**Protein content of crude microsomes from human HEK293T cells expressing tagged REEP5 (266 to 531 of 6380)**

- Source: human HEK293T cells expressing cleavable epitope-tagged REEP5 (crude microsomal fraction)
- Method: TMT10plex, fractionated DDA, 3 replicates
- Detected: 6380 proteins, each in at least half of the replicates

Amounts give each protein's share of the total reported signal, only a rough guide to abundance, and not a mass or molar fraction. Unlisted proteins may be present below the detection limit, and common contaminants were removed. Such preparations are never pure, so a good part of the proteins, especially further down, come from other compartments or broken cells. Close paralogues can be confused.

| gene | protein name | abundance (%) | annotated in |
| --- | --- | --- | --- |
| PLEC | Plectin | 0.07 | cytoplasm and cytoskeleton |
| GARS1 | Glycine--tRNA ligase | 0.07 | cytoplasm and cell projection |
| RBM34 | RNA-binding protein 34 | 0.07 | nucleus and nucleolus |
| RANGAP1 | Ran GTPase-activating protein 1 | 0.069 | cytoplasm and nucleus |
| PSMC2 | 26S proteasome regulatory subunit 7 | 0.069 | cytoplasm |
| CYP51A1 | Lanosterol 14-alpha demethylase | 0.069 | endoplasmic reticulum and microsome membrane |
| SRPRB | Signal recognition particle receptor subunit beta | 0.068 | endoplasmic reticulum |
| DHX30 | ATP-dependent RNA helicase DHX30 | 0.068 | cytoplasm and mitochondrion |
| SMC1A | Structural maintenance of chromosomes protein 1A | 0.068 | nucleus and chromosome |
| RAB2A | Ras-related protein Rab-2A | 0.067 | endoplasmic reticulum and melanosome |
| YARS1 | Tyrosine--tRNA ligase, cytoplasmic | 0.067 | cytoplasm and nucleus |
| SMARCA5 | SWI/SNF-related matrix-associated actin-dependent regulator of chromatin subfamily A member 5 | 0.066 | nucleus and chromosome |
| PYGB | Glycogen phosphorylase, brain form | 0.066 |  |
| ATP5F1A | ATP synthase F(1) complex subunit alpha, mitochondrial | 0.066 | mitochondrion and cell membrane |
| P4HA1 | Prolyl 4-hydroxylase subunit alpha-1 | 0.066 | endoplasmic reticulum |
| RPS15A | Small ribosomal subunit protein uS8 | 0.065 | cytoplasm and nucleus |
| RRBP1 | Ribosome-binding protein 1 | 0.065 | endoplasmic reticulum |
| FLNB | Filamin-B | 0.064 | cytoplasm and cell cortex |
| MYO1B | Unconventional myosin-Ib | 0.064 |  |
| MAP4K3 | Mitogen-activated protein kinase kinase kinase kinase 3 | 0.064 |  |
| DHRS1 | Dehydrogenase/reductase SDR family member 1 | 0.064 | endoplasmic reticulum |
| NAA15 | N-alpha-acetyltransferase 15, NatA auxiliary subunit | 0.063 | cytoplasm and nucleus |
| GEMIN4 | Gem-associated protein 4 | 0.063 | cytoplasm and nucleus |
| PDCD6IP | Programmed cell death 6-interacting protein | 0.063 | cytoplasm and cytosol |
| STT3A | Dolichyl-diphosphooligosaccharide--protein glycosyltransferase subunit STT3A | 0.063 | endoplasmic reticulum |
| TUBB6 | Tubulin beta-6 chain | 0.063 | cytoplasm and cytoskeleton |
| PA2G4 | Proliferation-associated protein 2G4 | 0.063 | cytoplasm and nucleus |
| ERLIN2 | Erlin-2 | 0.063 | endoplasmic reticulum |
| PSMA7 | Proteasome subunit alpha type-7 | 0.063 | cytoplasm and nucleus |
| RRP15 | RRP15-like protein | 0.063 |  |
| DDX39B | Spliceosome RNA helicase DDX39B | 0.063 | nucleus and cytoplasm |
| GBF1 | Golgi-specific brefeldin A-resistance guanine nucleotide exchange factor 1 | 0.062 | Golgi and endoplasmic reticulum |
| ZMPSTE24 | CAAX prenyl protease 1 homolog | 0.062 | endoplasmic reticulum and nucleus |
| TOP2B | DNA topoisomerase 2-beta | 0.062 | nucleus and nucleolus |
| DDX39A | ATP-dependent RNA helicase DDX39A | 0.062 | nucleus and cytoplasm |
| RANBP2 | E3 SUMO-protein ligase RanBP2 | 0.062 | nucleus and nuclear pore complex |
| VPS29 | Vacuolar protein sorting-associated protein 29 | 0.062 | cytoplasm and membrane |
| RRP12 | RRP12-like protein | 0.061 | nucleus and nucleolus |
| MRTO4 | mRNA turnover protein 4 homolog | 0.061 | nucleus and nucleolus |
| LBR | Delta(14)-sterol reductase LBR | 0.061 | nucleus and endoplasmic reticulum |
| SCP2 | Sterol carrier protein 2 | 0.061 | peroxisome and cytoplasm |
| GTPBP4 | GTP-binding protein 4 | 0.061 | nucleus and nucleolus |
| RBM4 | RNA-binding protein 4 | 0.061 | nucleus and nucleolus |
| STIM1 | Stromal interaction molecule 1 | 0.061 | cell membrane and endoplasmic reticulum |
| RAN | GTP-binding nuclear protein Ran | 0.06 | nucleus and cytoplasm |
| HNRNPAB | Heterogeneous nuclear ribonucleoprotein A/B | 0.06 | nucleus and cytoplasm |
| TPP2 | Tripeptidyl-peptidase 2 | 0.06 | cytoplasm and nucleus |
| ANXA2 | Annexin A2 | 0.06 | secreted and extracellular space |
| NME1 | Nucleoside diphosphate kinase A | 0.059 | cytoplasm and nucleus |
| SSB | Lupus La protein | 0.059 | nucleus |
| YWHAH | 14-3-3 protein eta | 0.059 |  |
| PAICS | Bifunctional phosphoribosylaminoimidazole carboxylase/phosphoribosylaminoimidazole succinocarboxamide synthetase | 0.059 |  |
| FKBP4 | Peptidyl-prolyl cis-trans isomerase FKBP4 | 0.059 | cytoplasm and cytosol |
| SRSF2 | Serine/arginine-rich splicing factor 2 | 0.059 | nucleus and nucleoplasm |
| MKI67 | Proliferation marker protein Ki-67 | 0.059 | chromosome and nucleus |
| EPHX1 | Epoxide hydrolase 1 | 0.059 | microsome membrane and endoplasmic reticulum |
| DDX23 | Probable ATP-dependent RNA helicase DDX23 | 0.059 | nucleus and chromosome |
| NASP | Nuclear autoantigenic sperm protein | 0.059 | cytoplasm and nucleus |
| TECR | Very-long-chain enoyl-CoA reductase | 0.059 | endoplasmic reticulum |
| RCN1 | Reticulocalbin-1 | 0.059 | endoplasmic reticulum |
| NPEPPS | Puromycin-sensitive aminopeptidase | 0.059 | cytoplasm and cytosol |
| SRSF3 | Serine/arginine-rich splicing factor 3 | 0.058 | nucleus and cytoplasm |
| RBM4B | RNA-binding protein 4B | 0.058 | nucleus and nucleolus |
| PSMC4 | 26S proteasome regulatory subunit 6B | 0.058 | cytoplasm and nucleus |
| PABPC1L2A | Polyadenylate-binding protein 1-like 2 | 0.058 |  |
| RTCB | RNA-splicing ligase RtcB homolog | 0.058 | nucleus and cytoplasm |
| STRAP | Serine-threonine kinase receptor-associated protein | 0.057 | cytoplasm and nucleus |
| SMC2 | Structural maintenance of chromosomes protein 2 | 0.057 | nucleus and cytoplasm |
| PSMD11 | 26S proteasome non-ATPase regulatory subunit 11 | 0.057 | nucleus and cytoplasm |
| RPL27A | Large ribosomal subunit protein uL15 | 0.057 | cytoplasm |
| SERPINH1 | Serpin H1 | 0.057 | endoplasmic reticulum |
| PES1 | Pescadillo homolog | 0.057 | nucleus and nucleolus |
| NOP56 | Nucleolar protein 56 | 0.057 | nucleus and nucleolus |
| ILF2 | Interleukin enhancer-binding factor 2 | 0.057 | nucleus and nucleolus |
| GNAI3 | Guanine nucleotide-binding protein G(i) subunit alpha-3 | 0.057 | cytoplasm and cell membrane |
| FTSJ3 | pre-rRNA 2'-O-ribose RNA methyltransferase FTSJ3 | 0.057 | nucleus and nucleolus |
| MTDH | Protein LYRIC | 0.056 | endoplasmic reticulum and nucleus |
| SRSF5 | Serine/arginine-rich splicing factor 5 | 0.056 | nucleus |
| H4C1 | Histone H4 | 0.056 | nucleus and chromosome |
| RPL12 | Large ribosomal subunit protein uL11 | 0.056 | cytoplasm |
| PSMB3 | Proteasome subunit beta type-3 | 0.056 | cytoplasm and nucleus |
| RBBP4 | Histone-binding protein RBBP4 | 0.055 | nucleus and chromosome |
| LIMA1 | LIM domain and actin-binding protein 1 | 0.055 | cytoplasm and cell junction |
| SF3A1 | Splicing factor 3A subunit 1 | 0.055 | nucleus |
| NBAS | NBAS subunit of NRZ tethering complex | 0.055 | cytoplasm and endoplasmic reticulum |
| SEC63 | Translocation protein SEC63 homolog | 0.055 | endoplasmic reticulum |
| DDX3X | ATP-dependent RNA helicase DDX3X | 0.055 | cell membrane and nucleus |
| FLNA | Filamin-A | 0.055 | cytoplasm and cell cortex |
| EIF5B | Eukaryotic translation initiation factor 5B | 0.055 | cytoplasm |
| PHGDH | D-3-phosphoglycerate dehydrogenase | 0.055 |  |
| RPL23 | Large ribosomal subunit protein uL14 | 0.055 | cytoplasm |
| CAPZB | F-actin-capping protein subunit beta | 0.054 | cytoplasm and cytoskeleton |
| ATP1A3 | Sodium/potassium-transporting ATPase subunit alpha-3 | 0.054 | cell membrane |
| DHX15 | ATP-dependent RNA helicase DHX15 | 0.054 | nucleus and nucleolus |
| GNAI1 | Guanine nucleotide-binding protein G(i) subunit alpha-1 | 0.054 | nucleus and cytoplasm |
| SACM1L | Phosphatidylinositol-3-phosphatase SAC1 | 0.054 | endoplasmic reticulum and Golgi |
| DDX20 | Probable ATP-dependent RNA helicase DDX20 | 0.054 | cytoplasm and nucleus |
| IGF2BP3 | Insulin-like growth factor 2 mRNA-binding protein 3 | 0.054 | nucleus and cytoplasm |
| SMC3 | Structural maintenance of chromosomes protein 3 | 0.054 | nucleus and chromosome |
| ANP32A | Acidic leucine-rich nuclear phosphoprotein 32 family member A | 0.053 | nucleus and cytoplasm |
| PSMA4 | Proteasome subunit alpha type-4 | 0.053 | cytoplasm and nucleus |
| EMD | Emerin | 0.053 | nucleus |
| LRPAP1 | Alpha-2-macroglobulin receptor-associated protein | 0.053 | rough endoplasmic reticulum lumen and endoplasmic reticulum |
| ABCD3 | ATP-binding cassette sub-family D member 3 | 0.053 | peroxisome |
| RAB5A | Ras-related protein Rab-5A | 0.053 | cell membrane and early endosome membrane |
| MTREX | Exosome RNA helicase MTR4 | 0.053 | nucleus and nucleoplasm |
| KPNB1 | Importin subunit beta-1 | 0.053 | cytoplasm and nucleus |
| SMC4 | Structural maintenance of chromosomes protein 4 | 0.052 | nucleus and cytoplasm |
| GNAI2 | Guanine nucleotide-binding protein G(i) subunit alpha-2 | 0.052 | cytoplasm and cytoskeleton |
| YWHAB | 14-3-3 protein beta/alpha | 0.052 | cytoplasm and melanosome |
| PSMD3 | 26S proteasome non-ATPase regulatory subunit 3 | 0.052 |  |
| SAFB | Scaffold attachment factor B1 | 0.052 | nucleus |
| CHD4 | Chromodomain-helicase-DNA-binding protein 4 | 0.052 | nucleus and cytoplasm |
| RAB6A | Ras-related protein Rab-6A | 0.052 | Golgi and cytoplasmic vesicle |
| RRP1 | Ribosomal RNA processing protein 1 homolog A | 0.051 | nucleus and nucleolus |
| CAP1 | Adenylyl cyclase-associated protein 1 | 0.051 | cell membrane |
| RAB1A | Ras-related protein Rab-1A | 0.051 | Golgi and endoplasmic reticulum |
| PPP2R1A | Serine/threonine-protein phosphatase 2A 65 kDa regulatory subunit A alpha isoform | 0.051 | cytoplasm and nucleus |
| ARCN1 | Coatomer subunit delta | 0.051 | cytoplasm and Golgi |
| ACSL3 | Fatty acid CoA ligase Acsl3 | 0.051 | mitochondrion and peroxisome |
| LMAN2 | Vesicular integral-membrane protein VIP36 | 0.051 | endoplasmic reticulum and Golgi |
| CAND1 | Cullin-associated NEDD8-dissociated protein 1 | 0.051 | cytoplasm and nucleus |
| NUP93 | Nuclear pore complex protein Nup93 | 0.05 | nucleus and nuclear pore complex |
| H1-4 | Histone H1.4 | 0.05 | nucleus and chromosome |
| AARS1 | Alanine--tRNA ligase, cytoplasmic | 0.05 | cytoplasm and nucleus |
| H1-2 | Histone H1.2 | 0.05 | nucleus and chromosome |
| H1-3 | Histone H1.3 | 0.05 | nucleus and chromosome |
| CLINT1 | Clathrin interactor 1 | 0.05 | cytoplasm and perinuclear region |
| RPF2 | Ribosome production factor 2 homolog | 0.049 | nucleus and nucleolus |
| RPS24 | Small ribosomal subunit protein eS24 | 0.049 | cytoplasm and nucleus |
| GEMIN5 | Gem-associated protein 5 | 0.049 | nucleus and nucleoplasm |
| RAB5C | Ras-related protein Rab-5C | 0.049 | cell membrane and early endosome membrane |
| HSPA9 | Stress-70 protein, mitochondrial | 0.049 | mitochondrion and nucleus |
| GMPS | GMP synthase [glutamine-hydrolyzing] | 0.049 | cytoplasm and cytosol |
| EIF3C | Eukaryotic translation initiation factor 3 subunit C | 0.049 | cytoplasm |
| H2BC12 | Histone H2B type 1-K | 0.049 | nucleus and chromosome |
| SNRNP70 | U1 small nuclear ribonucleoprotein 70 kDa | 0.048 | nucleus and nucleoplasm |
| DCTN1 | Dynactin subunit 1 | 0.048 | cytoplasm and cytoskeleton |
| EIF3I | Eukaryotic translation initiation factor 3 subunit I | 0.048 | cytoplasm |
| RPL34 | Large ribosomal subunit protein eL34 | 0.048 | cytoplasm and cytosol |
| PCM1 | Pericentriolar material 1 protein | 0.048 | cytoplasm and cytoskeleton |
| SPCS2 | Signal peptidase complex subunit 2 | 0.048 | endoplasmic reticulum |
| SMARCC1 | SWI/SNF complex subunit SMARCC1 | 0.048 | nucleus and cytoplasm |
| SRPRA | Signal recognition particle receptor subunit alpha | 0.048 | endoplasmic reticulum |
| AP2B1 | AP-2 complex subunit beta | 0.048 | cell membrane and membrane |
| CLCC1 | Chloride channel CLIC-like protein 1 | 0.048 | endoplasmic reticulum |
| TOP2A | DNA topoisomerase 2-alpha | 0.048 | cytoplasm and nucleus |
| TRAP1 | Heat shock protein 75 kDa, mitochondrial | 0.048 | mitochondrion |
| NOC3L | Nucleolar complex protein 3 homolog | 0.047 | nucleus and nucleolus |
| AP1B1 | AP-1 complex subunit beta-1 | 0.047 | Golgi and cytoplasmic vesicle |
| PRKCSH | Glucosidase 2 subunit beta | 0.047 | endoplasmic reticulum |
| SLC25A5 | ADP/ATP translocase 2 | 0.047 | mitochondrion and membrane |
| SPTLC1 | Serine palmitoyltransferase 1 | 0.047 | endoplasmic reticulum |
| TLN1 | Talin-1 | 0.047 | cell projection and ruffle membrane |
| MDH2 | Malate dehydrogenase, mitochondrial | 0.047 | mitochondrion |
| YWHAQ | 14-3-3 protein theta | 0.047 | cytoplasm |
| RBBP7 | Histone-binding protein RBBP7 | 0.047 | nucleus |
| FUS | RNA-binding protein FUS | 0.047 | nucleus |
| EBNA1BP2 | Probable rRNA-processing protein EBP2 | 0.047 | nucleus and nucleolus |
| CDC5L | Cell division cycle 5-like protein | 0.046 | nucleus and cytoplasm |
| DNAJC8 | DnaJ homolog subfamily C member 8 | 0.046 | nucleus |
| HUWE1 | E3 ubiquitin-protein ligase HUWE1 | 0.046 | cytoplasm and nucleus |
| ERP29 | Endoplasmic reticulum resident protein 29 | 0.046 | endoplasmic reticulum and melanosome |
| PDCD11 | Protein RRP5 homolog | 0.046 | nucleus and nucleolus |
| DDX18 | ATP-dependent RNA helicase DDX18 | 0.046 | nucleus and nucleolus |
| HNRNPL | Heterogeneous nuclear ribonucleoprotein L | 0.046 | nucleus and nucleoplasm |
| U2SURP | U2 snRNP-associated SURP motif-containing protein | 0.046 | nucleus |
| DDX1 | ATP-dependent RNA helicase DDX1 | 0.046 | nucleus and cytoplasm |
| RAB5B | Ras-related protein Rab-5B | 0.046 | cell membrane and early endosome membrane |
| UBE2L3 | Ubiquitin-conjugating enzyme E2 L3 | 0.045 | nucleus and cytoplasm |
| DSP | Desmoplakin | 0.045 | cell junction and desmosome |
| SPTBN1 | Spectrin beta chain, non-erythrocytic 1 | 0.045 | cytoplasm and cytoskeleton |
| SRSF8 | Serine/arginine-rich splicing factor 8 | 0.045 | nucleus |
| ARF5 | ADP-ribosylation factor 5 | 0.045 | Golgi and cytoplasm |
| PSMC3 | 26S proteasome regulatory subunit 6A | 0.045 | cytoplasm and nucleus |
| DDX54 | ATP-dependent RNA helicase DDX54 | 0.045 | nucleus and nucleolus |
| ST13 | Hsc70-interacting protein | 0.045 | cytoplasm |
| HDLBP | Vigilin | 0.045 | cytoplasm and nucleus |
| SNRNP40 | U5 small nuclear ribonucleoprotein 40 kDa protein | 0.045 | nucleus |
| RPN2 | Dolichyl-diphosphooligosaccharide--protein glycosyltransferase subunit 2 | 0.045 | endoplasmic reticulum |
| ERO1A | ERO1-like protein alpha | 0.045 | endoplasmic reticulum and Golgi |
| MCM3 | DNA replication licensing factor MCM3 | 0.045 | nucleus and chromosome |
| PSAT1 | Phosphoserine aminotransferase | 0.044 |  |
| CRNKL1 | Crooked neck-like protein 1 | 0.044 | nucleus |
| NUMA1 | Nuclear mitotic apparatus protein 1 | 0.044 | nucleus and nucleoplasm |
| ANP32B | Acidic leucine-rich nuclear phosphoprotein 32 family member B | 0.044 | nucleus and cytoplasm |
| RAB1B | Ras-related protein Rab-1B | 0.044 | cytoplasm and membrane |
| RAB2B | Ras-related protein Rab-2B | 0.044 | cell membrane and endoplasmic reticulum |
| EMC1 | ER membrane protein complex subunit 1 | 0.044 | endoplasmic reticulum |
| ZC3H14 | Zinc finger CCCH domain-containing protein 14 | 0.044 | nucleus and cytoplasm |
| NCBP1 | Nuclear cap-binding protein subunit 1 | 0.044 | nucleus and cytoplasm |
| RUVBL2 | RuvB-like 2 | 0.044 | nucleus and nucleoplasm |
| YBX3 | Y-box-binding protein 3 | 0.043 | cytoplasm and nucleus |
| NOP58 | Nucleolar protein 58 | 0.043 | nucleus and nucleolus |
| RACK1 | Small ribosomal subunit protein RACK1 | 0.043 | cell membrane and cytoplasm |
| LRPPRC | Leucine-rich PPR motif-containing protein, mitochondrial | 0.043 | mitochondrion and nucleus |
| SND1 | Staphylococcal nuclease domain-containing protein 1 | 0.043 | cytoplasm and nucleus |
| ATP6V0D1 | V-type proton ATPase subunit d 1 | 0.043 | membrane and lysosome |
| DDX27 | Probable ATP-dependent RNA helicase DDX27 | 0.043 | nucleus and nucleolus |
| ARPC4 | Actin-related protein 2/3 complex subunit 4 | 0.043 | cytoplasm and cytoskeleton |
| ABCF2 | ATP-binding cassette sub-family F member 2 | 0.043 |  |
| ATP5F1B | ATP synthase F(1) complex subunit beta, mitochondrial | 0.043 | mitochondrion |
| DICER1 | Endoribonuclease Dicer | 0.043 | cytoplasm and perinuclear region |
| PHB1 | Prohibitin 1 | 0.042 | mitochondrion and nucleus |
| ELAVL1 | ELAV-like protein 1 | 0.042 | cytoplasm and nucleus |
| NEFL | Neurofilament light polypeptide | 0.042 | cell projection and axon |
| PLS3 | Plastin-3 | 0.042 | cytoplasm |
| STRBP | Spermatid perinuclear RNA-binding protein | 0.042 | cytoplasm |
| UBR4 | E3 ubiquitin-protein ligase UBR4 | 0.042 | cytoplasm and cytoskeleton |
| HNRNPH1 | Heterogeneous nuclear ribonucleoprotein H | 0.042 | nucleus and nucleoplasm |
| KPNA2 | Importin subunit alpha-1 | 0.042 | cytoplasm and nucleus |
| AP1G1 | AP-1 complex subunit gamma-1 | 0.042 | Golgi and cytoplasmic vesicle |
| GPATCH4 | G patch domain-containing protein 4 | 0.042 |  |
| NCLN | BOS complex subunit NCLN | 0.042 | endoplasmic reticulum |
| USP9X | Ubiquitin carboxyl-terminal hydrolase 9X | 0.042 | cytoplasm and cytosol |
| AGL | Glycogen debranching enzyme | 0.042 | cytoplasm |
| PSMD12 | 26S proteasome non-ATPase regulatory subunit 12 | 0.042 |  |
| ECE1 | Endothelin-converting enzyme 1 | 0.042 | cell membrane |
| ARF3 | ADP-ribosylation factor 3 | 0.042 | Golgi and cytoplasm |
| PRPF4 | U4/U6 small nuclear ribonucleoprotein Prp4 | 0.041 | nucleus |
| APMAP | Adipocyte plasma membrane-associated protein | 0.041 | membrane |
| UFL1 | E3 UFM1-protein ligase 1 | 0.041 | endoplasmic reticulum and cytoplasm |
| PRPF6 | Pre-mRNA-processing factor 6 | 0.041 | nucleus and nucleoplasm |
| PUM3 | Pumilio homolog 3 | 0.041 | nucleus and nucleolus |
| PRDX6 | Peroxiredoxin-6 | 0.041 | cytoplasm and lysosome |
| RRP1B | Ribosomal RNA processing protein 1 homolog B | 0.041 | nucleus and nucleolus |
| PRMT1 | Protein arginine N-methyltransferase 1 | 0.041 | nucleus and nucleoplasm |
| GNAS | Guanine nucleotide-binding protein G(s) subunit alpha isoforms XLas | 0.041 | cell membrane and apical cell membrane |
| RPS27 | Small ribosomal subunit protein eS27 | 0.041 | cytoplasm and nucleus |
| PSMC5 | 26S proteasome regulatory subunit 8 | 0.041 | cytoplasm and nucleus |
| ACTN4 | Alpha-actinin-4 | 0.041 | nucleus and cytoplasm |
| XPO1 | Exportin-1 | 0.041 | cytoplasm and nucleus |
| ALDH3A2 | Aldehyde dehydrogenase family 3 member A2 | 0.041 | microsome membrane and endoplasmic reticulum |
| TMEM43 | Transmembrane protein 43 | 0.041 | endoplasmic reticulum and nucleus |
| PSMB5 | Proteasome subunit beta type-5 | 0.04 | cytoplasm and nucleus |
| AGPS | Alkyldihydroxyacetonephosphate synthase, peroxisomal | 0.04 | peroxisome |
| PCNA | Proliferating cell nuclear antigen | 0.04 | nucleus |
| NKRF | NF-kappa-B-repressing factor | 0.04 | nucleus and nucleolus |
| KRT8 | Keratin, type II cytoskeletal 8 | 0.04 | cytoplasm and nucleus |
| DNAJB11 | DnaJ homolog subfamily B member 11 | 0.04 | endoplasmic reticulum |
| DHCR7 | 7-dehydrocholesterol reductase | 0.04 | endoplasmic reticulum |
| RBM39 | RNA-binding protein 39 | 0.04 | nucleus |
| HMGB1 | High mobility group protein B1 | 0.04 | nucleus and chromosome |
| VARS1 | Valine--tRNA ligase | 0.04 |  |
| CREB3L2 | Cyclic AMP-responsive element-binding protein 3-like protein 2 | 0.04 | endoplasmic reticulum and nucleus |
| MYO5A | Unconventional myosin-Va | 0.04 |  |
| PBRM1 | Protein polybromo-1 | 0.039 | nucleus |
| MAT2A | S-adenosylmethionine synthase isoform type-2 | 0.039 |  |
| FXR1 | RNA-binding protein FXR1 | 0.039 | cytoplasm and cytoplasmic ribonucleoprotein granule |
| EIF3H | Eukaryotic translation initiation factor 3 subunit H | 0.039 | cytoplasm |
| MCM4 | DNA replication licensing factor MCM4 | 0.039 | nucleus and chromosome |
| GSPT1 | Eukaryotic peptide chain release factor GTP-binding subunit ERF3A | 0.039 |  |
| NOMO3 | BOS complex subunit NOMO3 | 0.039 | endoplasmic reticulum |
| RPL9 | Large ribosomal subunit protein uL6 | 0.039 | cytoplasm |
| GLO1 | Lactoylglutathione lyase | 0.039 |  |
| RPS13 | Small ribosomal subunit protein uS15 | 0.039 | cytoplasm and nucleus |
| ANXA5 | Annexin A5 | 0.039 |  |
| PSMD8 | 26S proteasome non-ATPase regulatory subunit 8 | 0.039 |  |
| DNAJC7 | DnaJ homolog subfamily C member 7 | 0.038 | cytoplasm and nucleus |
| RAB14 | Ras-related protein Rab-14 | 0.038 | recycling endosome and early endosome membrane |
| POP1 | Ribonucleases P/MRP protein subunit POP1 | 0.038 | nucleus and nucleolus |
| DDX24 | ATP-dependent RNA helicase DDX24 | 0.038 | cytoplasm and nucleus |
| RPL10 | Large ribosomal subunit protein uL16 | 0.038 | cytoplasm |
| PABPN1 | Polyadenylate-binding protein 2 | 0.038 | nucleus and cytoplasm |
| RPL29 | Large ribosomal subunit protein eL29 | 0.038 | cytoplasm |
| ADAR | Double-stranded RNA-specific adenosine deaminase | 0.038 | cytoplasm and nucleus |